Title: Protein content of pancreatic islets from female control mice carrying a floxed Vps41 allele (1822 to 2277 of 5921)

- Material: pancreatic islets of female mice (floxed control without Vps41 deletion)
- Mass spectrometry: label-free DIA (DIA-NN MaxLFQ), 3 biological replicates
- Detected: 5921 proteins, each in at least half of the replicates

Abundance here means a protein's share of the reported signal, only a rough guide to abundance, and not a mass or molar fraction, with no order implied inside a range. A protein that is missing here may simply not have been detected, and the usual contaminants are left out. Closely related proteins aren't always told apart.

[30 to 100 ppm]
Alanyl-tRNA editing protein Aarsd1 (Aarsd1); ATP-binding cassette sub-family B member 10, mitochondrial (Abcb10); Lysophosphatidylserine lipase ABHD12 (Abhd12); Protein ABHD15 (Abhd15); Abl interactor 1 (Abi1); Actin-like protein 6A (Actl6a); Acylphosphatase-2 (Acyp2); ADP-dependent glucokinase (Adpgk); ADP-ribosylhydrolase ARH3 (Adprs); Afadin (Afdn); Acylglycerol kinase, mitochondrial (Agk); Amylo-1,6-glucosidase, 4-alpha-glucanotransferase (Agl); Protein argonaute-1 (Ago1); Protein argonaute-2 (Ago2); 1-acyl-sn-glycerol-3-phosphate acyltransferase alpha (Agpat1); 1-acyl-sn-glycerol-3-phosphate acyltransferase gamma (Agpat3); S-adenosylhomocysteine hydrolase-like protein 1 (Ahcyl1); Apoptosis-inducing factor 1, mitochondrial (Aifm1); 3-alpha-hydroxysteroid dehydrogenase type 1 (Akr1c14); Delta-aminolevulinic acid dehydratase (Alad); CD166 antigen (Alcam); Aldehyde dehydrogenase family 16 member A1 (Aldh16a1); Fructose-bisphosphate aldolase C (Aldoc); Ankyrin-2 (Ank2); AP-1 complex subunit mu-2 (Ap1m2); AP-3 complex subunit beta-1 (Ap3b1); Apolipoprotein E (Apoe).
Beta-2-glycoprotein 1 (Apoh); DCC-interacting protein 13-alpha (Appl1); Arginine and glutamate-rich protein 1 (Arglu1); Arylsulfatase A (Arsa); Argininosuccinate lyase (Asl); Asparagine synthetase [glutamine-hydrolyzing] (Asns); Argininosuccinate synthase (Ass1); Outer mitochondrial transmembrane helix translocase (Atad1); ATPase family AAA domain-containing protein 3A (Atad3a); Atlastin-2 (Atl2); Endoplasmic reticulum transmembrane helix translocase (Atp13a1); Plasma membrane calcium-transporting ATPase 4 (Atp2b4); Probable phospholipid-transporting ATPase IIA (Atp9a); Ataxin-10 (Atxn10); Ataxin-2-like protein (Atxn2l); BRISC and BRCA1-A complex member 2 (Babam2); Tyrosine-protein kinase BAZ1B (Baz1b); cDNA sequence BC017158 (BC017158); BRCA2 and CDKN1A-interacting protein (Bccip); 2-oxoisovalerate dehydrogenase subunit alpha, mitochondrial (Bckdha); Branched-chain alpha-ketoacid dehydrogenase kinase (Bckdk); BET1-like protein (Bet1l); Myc box-dependent-interacting protein 1 (Bin1); UPF0696 protein C11orf68 homolog (Bles03); Flavin reductase (NADPH) (Blvrb); Vesicle transport protein SEC20 (Bnip1); BLOC-1-related complex subunit 7 (Borcs7).
BRO1 domain-containing protein BROX (Brox); eIF5-mimic protein 2 (Bzw1); Glycoprotein-N-acetylgalactosamine 3-beta-galactosyltransferase 1 (C1galt1); Complement component C8 beta chain (C8b); Calcium-binding protein 39 (Cab39); Voltage-dependent calcium channel subunit alpha-2/delta-1 (Cacna2d1); Calumenin (Calu); Soluble calcium-activated nucleotidase 1 (Cant1); Calpain-1 catalytic subunit (Capn1); F-actin-capping protein subunit alpha-1 (Capza1); Caveolae-associated protein 1 (Cavin1); Cystathionine beta-synthase (Cbs); Chromobox protein homolog 3 (Cbx3); Coiled-coil domain-containing protein 22 (Ccdc22); Coiled-coil domain-containing protein 90B, mitochondrial (Ccdc90b); CD2-associated protein (Cd2ap); Leukocyte surface antigen CD47 (Cd47); Hsp90 co-chaperone Cdc37 (Cdc37); Cell division cycle 5-like protein (Cdc5l); Centrin-2 (Cetn2); Craniofacial development protein 1 (Cfdp1); Calcium homeostasis endoplasmic reticulum protein (Cherp); Choline kinase alpha (Chka); Charged multivesicular body protein 1a (Chmp1a); Cysteine and histidine-rich domain-containing protein 1 (Chordc1); Ceroid-lipofuscinosis, neuronal 6 (Cln6); Methylosome subunit pICln (Clns1a).
Putative lipid scramblase CLPTM1 (Clptm1); Lipid scramblase CLPTM1L (Clptm1l); 2',3'-cyclic-nucleotide 3'-phosphodiesterase (Cnp); Protein canopy homolog 4 (Cnpy4); Conserved oligomeric Golgi complex subunit 2 (Cog2); Conserved oligomeric Golgi complex subunit 3 (Cog3); Conserved oligomeric Golgi complex subunit 5 (Cog5); Conserved oligomeric Golgi complex subunit 7 (Cog7); Collagen alpha-6(VI) chain (Col6a6); COMM domain-containing protein 2 (Commd2); Coatomer subunit gamma-2 (Copg2); COP9 signalosome complex subunit 3 (Cops3); COP9 signalosome complex subunit 5 (Cops5); Coronin-1A (Coro1a); Carboxypeptidase A2 (Cpa2); Adapter molecule crk (Crk); Beta-crystallin A2 (Cryba2); Quinone oxidoreductase-like protein 2 (Cryzl2); Cysteine sulfinic acid decarboxylase (Csad); Cold shock domain-containing protein E1 (Csde1); Casein kinase I isoform alpha (Csnk1a1); Casein kinase II subunit alpha' (Csnk2a2); Cysteine and glycine-rich protein 1 (Csrp1); Beta-catenin-like protein 1 (Ctnnbl1); CTP synthase 2 (Ctps2); Cathepsin O (Ctso); Cullin-5 (Cul5).
Drebrin-like protein (Dbnl); Dynactin subunit 4 (Dctn4); ATP-dependent RNA helicase DDX19A (Ddx19a); Nucleolar RNA helicase 2 (Ddx21); Probable ATP-dependent RNA helicase DDX46 (Ddx46); Sphingolipid delta(4)-desaturase DES1 (Degs1); DENN domain-containing protein 4C (Dennd4c); Desmin (Des); 7-dehydrocholesterol reductase (Dhcr7); DnaJ homolog subfamily A member 4 (Dnaja4); DnaJ homolog subfamily C member 8 (Dnajc8); Dynamin-2 (Dnm2); Dual specificity protein phosphatase 3 (Dusp3); Deoxyuridine 5'-triphosphate nucleotidohydrolase (Dut); Cytoplasmic dynein 1 light intermediate chain 2 (Dync1li2); Dynein light chain Tctex-type 1 (Dynlt1); Enoyl-CoA hydratase domain-containing protein 3, mitochondrial (Echdc3); Endothelial differentiation-related factor 1 (Edf1); Early endosome antigen 1 (Eea1); Elongation factor 1-alpha 2 (Eef1a2); EH domain-containing protein 2 (Ehd2); Eukaryotic translation initiation factor 1A (Eif1a); Eukaryotic translation initiation factor 1A, X-chromosomal (Eif1ax); Eukaryotic translation initiation factor 2B, subunit 3 (Eif2b3); EARP and GARP complex-interacting protein 1 (Eipr1); Elongator complex protein 1 (Elp1); Elongator complex protein 2 (Elp2).
Elongator complex protein 3 (Elp3); Embigin (Emb); ER membrane protein complex subunit 1 (Emc1); ER membrane protein complex subunit 2 (Emc2); Endonuclease domain-containing 1 protein (Endod1); Enolase-phosphatase E1 (Enoph1); Glutamyl aminopeptidase (Enpep); Ectonucleotide pyrophosphatase/phosphodiesterase family member 5 (Enpp5); Ectonucleoside triphosphate diphosphohydrolase 2 (Entpd2); Mammalian ependymin-related protein 1 (Epdr1); Epsin-2 (Epn2); Endoplasmic reticulum metallopeptidase 1 (Ermp1); Endoplasmic reticulum resident protein 27 (Erp27); Extended synaptotagmin-2 (Esyt2); Persulfide dioxygenase ETHE1, mitochondrial (Ethe1); Exocyst complex component 8 (Exoc8); Exostosin-like 2 (Extl2); Junctional adhesion molecule A (F11r); Fatty-acid amide hydrolase 1 (Faah); FAS-associated factor 1 (Faf1); Membrane protein FAM174B (Fam174b); Protein FAM98A (Fam98a); F-box only protein 22 (Fbxo22); NADPH:adrenodoxin oxidoreductase, mitochondrial (Fdxr); Peptidyl-prolyl cis-trans isomerase FKBP8 (Fkbp8); FAD synthase (Flad1); Ketosamine-3-kinase (Fn3krp).
Frataxin, mitochondrial (Fxn); Ras GTPase-activating protein-binding protein 2 (G3bp2); H/ACA ribonucleoprotein complex subunit 1 (Gar1); Glutamine amidotransferase-like class 1 domain-containing protein 1 (Gatd1); Lysosomal acid glucosylceramidase (Gba1); 1,4-alpha-glucan-branching enzyme (Gbe1); Vitamin D-binding protein (Gc); Glycerophosphodiester phosphodiesterase 1 (Gde1); Gamma-glutamyl hydrolase (Ggh); Growth hormone-inducible transmembrane protein (Ghitm); GTPase IMAP family member 4 (Gimap4); Glycosyltransferase 8 domain-containing protein 1 (Glt8d1); Guanine nucleotide-binding protein G(i) subunit alpha-3 (Gnai3); Guanine nucleotide-binding protein-like 1 (Gnl1); Golgin subfamily A member 2 (Golga2); Golgin subfamily A member 3 (Golga3); Golgin subfamily A member 4 (Golga4); Protein GOLM2 (Golm2); Golgi-associated PDZ and coiled-coil motif-containing protein (Gopc); Glycerol-3-phosphate dehydrogenase 1-like protein (Gpd1l); Protein GPR107 (Gpr107); G protein-regulated inducer of neurite outgrowth 1 (Gprin1); Phospholipid hydroperoxide glutathione peroxidase GPX4 (Gpx4); Eukaryotic peptide chain release factor GTP-binding subunit ERF3B (Gspt2/Gspt1); Glutathione S-transferase Mu 2 (Gstm2); Glutathione S-transferase omega-1 (Gsto1); General transcription factor IIF subunit 2 (Gtf2f2).
Beta-glucuronidase (Gusb); Hyaluronan and proteoglycan link protein 1 (Hapln1); Probable E3 ubiquitin-protein ligase HERC4 (Herc4); Hepatocyte growth factor activator serine protease (Hgfac); Huntingtin-interacting protein 1-related protein (Hip1r); Hexokinase-1 (Hk1); High mobility group protein HMG-I/HMG-Y (Hmga1); Hydroxymethylglutaryl-CoA lyase, mitochondrial (Hmgcl); High mobility group nucleosome-binding domain-containing protein 5 (Hmgn5); HCLS1-binding protein 3 (Hs1bp3); 17-beta-hydroxysteroid dehydrogenase 13 (Hsd17b13); Heat shock 70 kDa protein 12A (Hspa12a); Serine protease HTRA2, mitochondrial (Htra2); Iron-sulfur cluster assembly factor IBA57, mitochondrial (Iba57); Isopentenyl-diphosphate Delta-isomerase 1 (Idi1); Iduronate 2-sulfatase (Ids); Gamma-interferon-inducible lysosomal thiol reductase (Ifi30); Protein Red (Ik); Inositol polyphosphate-4-phosphatase type I A (Inpp4a); Ras GTPase-activating-like protein IQGAP2 (Iqgap2); Immunity-related GTPase family Q protein (Irgq); Iron-sulfur cluster assembly enzyme ISCU (Iscu); Isochorismatase domain-containing protein 2A (Isoc2a); Isochorismatase domain-containing protein 2B (Isoc2b); Integrin alpha-3 (Itga3); Inositol 1,4,5-trisphosphate-gated calcium channel ITPR2 (Itpr2); Junction plakoglobin (Jup).
Alpha-ketoglutarate dehydrogenase component 4 (Kgd4); Kinesin-like protein KIF13A (Kif13a); Kinesin-like protein KIF1A (Kif1a); Kinesin-like protein KIF21A (Kif21a); Importin subunit alpha-4 (Kpna3); Keratin, type I cytoskeletal 19 (Krt19); Glutathione S-transferase LANCL1 (Lancl1); LanC-like protein 2 (Lancl2); LIM domain only 7 (Lmo7); Leucyl-cystinyl aminopeptidase (Lnpep); Endoplasmic reticulum junction formation protein lunapark (Lnpk); Lipopolysaccharide-responsive and beige-like anchor protein (Lrba); Leucine-rich repeat-containing protein 57 (Lrrc57); U6 snRNA-associated Sm-like protein LSm3 (Lsm3); Lactotransferrin (Ltf); Leucine zipper transcription factor-like protein 1 (Lztfl1); Microtubule-actin cross-linking factor 1, isoforms 1/2/3/4 (Macf1); m-AAA protease-interacting protein 1, mitochondrial (Maip1); Beta-mannosidase (Manba); Dual specificity mitogen-activated protein kinase kinase 2 (Map2k2); Microtubule-associated protein tau (Mapt); Mapk-regulated corepressor-interacting protein 1 (Mcrip1); Migration and invasion enhancer 1 (Mien1); Protein MIX23 (Mix23); Corrinoid adenosyltransferase MMAB (Mmab); MOB-like protein phocein (Mob4); Protein MON2 homolog (Mon2).
Mitochondrial pyruvate carrier 1 (Mpc1); Mannose-P-dolichol utilization defect 1 protein (Mpdu1); Methylthioribose-1-phosphate isomerase (Mri1); Mitochondrial fission regulator 1-like (Mtfr1l); Monofunctional C1-tetrahydrofolate synthase, mitochondrial (Mthfd1l); Myotubularin-related protein 9 (Mtmr9); NADH-ubiquinone oxidoreductase chain 4 (Mtnd4); Myb-binding protein 1A (Mybbp1a); Myosin-14 (Myh14); Unconventional myosin-XVIIIa (Myo18a); Unconventional myosin-Va (Myo5a); NEDD8-activating enzyme E1 regulatory subunit (Nae1); Nuclear cap-binding protein subunit 1 (Ncbp1); NADH dehydrogenase [ubiquinone] flavoprotein 3, mitochondrial (Ndufv3); E3 ubiquitin-protein ligase NEDD4 (Nedd4); Cysteine desulfurase (Nfs1); NHL repeat-containing protein 2 (Nhlrc2); NHL repeat-containing protein 3 (Nhlrc3); Protein Niban 2 (Niban2); NmrA-like family domain-containing protein 1 (Nmral1); Nucleolar protein 58 (Nop58); GTPase NRas (Nras/Kras/Hras); 7-methylguanosine phosphate-specific 5'-nucleotidase (Nt5c3b); NudC domain-containing protein 3 (Nudcd3); Nuclear pore complex protein Nup98-Nup96 (Nup98); Ornithine aminotransferase, mitochondrial (Oat); UDP-N-acetylglucosamine--peptide N-acetylglucosaminyltransferase 110 kDa subunit (Ogt).
Optic atrophy 3 protein homolog (Opa3); Protein OS-9 (Os9); Serine/threonine-protein kinase PAK 1 (Pak1/Pak3/Pak2); Pappalysin 2 (Pappa2); Poly [ADP-ribose] polymerase 1 (Parp1); Paired box protein Pax-6 (Pax6); Poly(rC)-binding protein 3 (Pcbp3); Phosphatidylcholine transfer protein (Pctp); Prenylcysteine oxidase 1-like (Pcyox1l); Retinal rod rhodopsin-sensitive cGMP 3',5'-cyclic phosphodiesterase subunit delta (Pde6d); PDZ and LIM domain protein 5 (Pdlim5); Chronophin (Pdxp); Peroxisomal trans-2-enoyl-CoA reductase (Pecr); Paternally-expressed gene 3 protein (Peg3); Prefoldin subunit 5 (Pfdn5); Phosphatase and actin regulator 1 (Phactr1); PHD finger-like domain-containing protein 5A (Phf5a); PRKCA-binding protein (Pick1); Pyruvate kinase PKLR (Pklr); Phospholipase A-2-activating protein (Plaa); Putative phospholipase B-like 2 (Plbd2); Plectin (Plec); Multifunctional procollagen lysine hydroxylase and glycosyltransferase LH3 (Plod3); Phospholipid phosphatase 3 (Plpp3); Plastin-3 (Pls3); Plexin-B2 (Plxnb2); Mitochondrial-processing peptidase subunit alpha (Pmpca).
GDP-fucose protein O-fucosyltransferase 2 (Pofut2); Protein phosphatase 1G (Ppm1g); Serine/threonine-protein phosphatase 2A catalytic subunit alpha isoform (Ppp2ca); Serine/threonine-protein phosphatase 2A 55 kDa regulatory subunit B delta isoform (Ppp2r2d); Protein phosphatase 3 catalytic subunit alpha (Ppp3ca); Serine/threonine-protein phosphatase 2B catalytic subunit beta isoform (Ppp3cb/Ppp3ca); Serine/threonine-protein phosphatase 4 regulatory subunit 4 (Ppp4r4); Serine/threonine-protein phosphatase 5 (Ppp5c); PRA1 family protein 2 (Praf2); Protein kinase C beta type (Prkcb); Pre-mRNA-processing factor 40 homolog A (Prpf40a); Phosphoribosyl pyrophosphate synthase-associated protein 1 (Prpsap1); Protein PRRC2C (Prrc2c); Protein prune homolog 2 (Prune2); Proteasome inhibitor PI31 subunit (Psmf1); Phosphoserine phosphatase (Psph); Tyrosine-protein phosphatase non-receptor type 23 (Ptpn23); Tyrosine-protein phosphatase non-receptor type 6 (Ptpn6); UPF0598 protein C8orf82 homolog (Q8VE95); Glutaminyl-peptide cyclotransferase-like protein (Qpctl); Ras-related protein Rab-33B (Rab33b); Ras-related protein Rab-4B (Rab4b); Rab-like protein 6 (Rabl6); RalA-binding protein 1 (Ralbp1); Ran-binding protein 3 (Ranbp3); Histone-binding protein RBBP7 (Rbbp7); RNA-binding protein 10 (Rbm10).
RNA-binding protein 25 (Rbm25); RNA-binding protein 47 (Rbm47); RNA-binding protein 4B (Rbm4b); RNA binding motif protein, X-linked-like-1 (Rbmxl1); RNA-binding protein with multiple splicing (Rbpms); Reticulocalbin-1 (Rcn1); Oligoribonuclease, mitochondrial (Rexo2); GTP-binding protein Rheb (Rheb); Ribonuclease H2 subunit A (Rnaseh2a); E3 ubiquitin-protein ligase RNF114 (Rnf114); Large ribosomal subunit protein eL43 (Rpl37a); Regulation of nuclear pre-mRNA domain-containing protein 2 (Rprd2); Ras suppressor protein 1 (Rsu1); RUN and FYVE domain-containing protein 1 (Rufy1); Protein RUFY3 (Rufy3); RWD domain-containing protein 1 (Rwdd1); Protein S100-A13 (S100a13); SUMO-activating enzyme subunit 1 (Sae1); Spliceosome associated factor 3, U4/U6 recycling protein (Sart3); Ribosome maturation protein SBDS (Sbds); Sec1 family domain-containing protein 2 (Scfd2); Secernin-3 (Scrn3); Signal peptidase complex catalytic subunit SEC11C (Sec11c); Sec24-related gene family, member B (S. cerevisiae) (Sec24b); Protein sel-1 homolog 1 (Sel1l); Thioredoxin reductase-like selenoprotein T (Selenot); Selenide, water dikinase 2 (Sephs2).
Septin-11 (Septin11); Septin-5 (Septin5); Septin-8 (Septin8); Serpin H1 (Serpinh1); Splicing factor 3A subunit 2 (Sf3a2); Splicing factor 3A subunit 3 (Sf3a3); Sideroflexin-2 (Sfxn2); Endophilin-A2 (Sh3gl1); NAD-dependent protein deacetylase sirtuin-2 (Sirt2); Superkiller complex protein 3 (Skic3); SLAIN motif-containing protein 2 (Slain2); Mitochondrial coenzyme A transporter SLC25A42 (Slc25a42); Adenosine 3'-phospho 5'-phosphosulfate transporter 1 (Slc35b2); Solute carrier family 35 member G2 (Slc35g2); Zinc transporter SLC39A7 (Slc39a7); STE20-like serine/threonine-protein kinase (Slk); SWI/SNF-related matrix-associated actin-dependent regulator of chromatin subfamily B member 1 (Smarcb1); Structural maintenance of chromosomes protein 3 (Smc3); Sphingomyelin phosphodiesterase 2 (Smpd2); WD40 repeat-containing protein SMU1 (Smu1); Single-strand selective monofunctional uracil DNA glycosylase (Smug1); Synaptosomal-associated protein 23 (Snap23); Synaptosomal-associated protein 25 (Snap25); U5 small nuclear ribonucleoprotein 200 kDa helicase (Snrnp200); U5 small nuclear ribonucleoprotein 40 kDa protein (Snrnp40); U2 small nuclear ribonucleoprotein B'' (Snrpb2); SNW domain-containing protein 1 (Snw1).
Sorting nexin-6 (Snx6); Protein SON (Son); Testican-1 (Spock1); Spondin-2 (Spon2); Signal recognition particle receptor subunit alpha (Srpra); Serine and arginine-rich-splicing factor 11 (Srsf11); Signal transducer and activator of transcription 3 (Stat3); Signal transducer and activator of transcription 5B (Stat5b); Striatin-3 (Strn3); Syntaxin-6 (Stx6); Syntaxin-binding protein 2 (Stxbp2); Sulfotransferase 1C2 (Sult1c2); Small ubiquitin-related modifier 1 (Sumo1); FACT complex subunit SPT16 (Supt16h); Synapse-associated protein 1 (Syap1); Syncollin (Sycn); Synaptogyrin-1 (Syngr1); Synaptojanin-2-binding protein (Synj2bp); Synaptotagmin-5 (Syt5); E3 ubiquitin-protein ligase synoviolin (Syvn1); Tapasin (Tapbp); TBC1 domain family member 1 (Tbc1d1); TBC1 domain family member 15 (Tbc1d15); Transcription elongation regulator 1 (Tcerg1); L-threonine aldolase (Tha1); THO complex subunit 1 (Thoc1); Mitochondrial import inner membrane translocase subunit TIM44 (Timm44).
TIP41-like protein (Tiprl); Putative divalent cation/proton antiporter TMEM165 (Tmem165); Lamina-associated polypeptide 2, isoforms alpha/zeta (Tmpo); Protein O-mannosyl-transferase TMTC3 (Tmtc3); Transmembrane and ubiquitin-like domain-containing protein 1 (Tmub1); Torsin-1A-interacting protein 2 (Tor1aip2); Torsin-1B (Tor1b); Tripeptidyl-peptidase 1 (Tpp1); EKC/KEOPS complex subunit Tprkb (Tprkb); Trafficking protein particle complex subunit 1 (Trappc1); Telomerase RNA component interacting RNase (Trir); CCA tRNA nucleotidyltransferase 1, mitochondrial (Trnt1); U5 small nuclear ribonucleoprotein TSSC4 (Tssc4); Tetratricopeptide repeat protein 1 (Ttc1); Tetratricopeptide repeat protein 38 (Ttc38); Tubulin--tyrosine ligase-like protein 12 (Ttll12); Tubulin beta-3 chain (Tubb3); Golgi apparatus membrane protein TVP23 homolog B (Tvp23b); Alpha-taxilin (Txlna); U2 snRNP-associated SURP motif-containing protein (U2surp); NEDD8-activating enzyme E1 catalytic subunit (Uba3); Ubiquitin-associated protein 2-like (Ubap2l); Ubiquitin-conjugating enzyme E2 D2 (Ube2d2); Ubiquitin-conjugating enzyme E2 R2 (Ube2r2); Ubiquitin-conjugating enzyme E2 Z (Ube2z); Ubiquitin-like protein 4A (Ubl4a); Ubiquitin-like protein 5 (Ubl5).
Ubiquilin-1 (Ubqln1); E3 ubiquitin-protein ligase UBR4 (Ubr4); Ubiquitin carboxyl-terminal hydrolase isozyme L5 (Uchl5); Urocortin-3 (Ucn3); UTP--glucose-1-phosphate uridylyltransferase (Ugp2); Uridine 5'-monophosphate synthase (Umps); Vesicle transport protein USE1 (Use1); Ubiquitin carboxyl-terminal hydrolase 15 (Usp15); Ubiquitin carboxyl-terminal hydrolase 39 (Usp39); Utrophin (Utrn); Spermatogenesis-defective protein 39 homolog (Vipas39); Vacuolar protein sorting-associated protein 29 (Vps29); Vacuolar protein sorting-associated protein 45 (Vps45); V-set and transmembrane domain-containing protein 2-like protein (Vstm2l); WD repeat-containing protein 70 (Wdr70); Serine/threonine-protein kinase WNK1 (Wnk1); Exportin-7 (Xpo7); X-ray repair cross-complementing protein 6 (Xrcc6); Protein YIPF3 (Yipf3); Synaptobrevin homolog YKT6 (Ykt6); ATP-dependent zinc metalloprotease YME1L1 (Yme1l1); YTH domain-containing family protein 1 (Ythdf1/Ythdf3); Zinc finger protein-like 1 (Zfpl1); Centromere/kinetochore protein zw10 homolog (Zw10).